# HAL3 Phosphopantothenoylcysteine decarboxylase in Oryza sativa

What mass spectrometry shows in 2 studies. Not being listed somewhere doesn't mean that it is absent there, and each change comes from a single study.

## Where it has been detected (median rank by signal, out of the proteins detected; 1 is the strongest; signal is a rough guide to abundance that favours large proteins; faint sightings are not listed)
- seed: no. 2100 of 6000 (1 study)
- leaf: no. 4200 of 7700 (2 studies, 3300 to 5200)

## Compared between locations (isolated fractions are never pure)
- seed vs leaf [Oryza sativa]: 1.8x higher (n=3)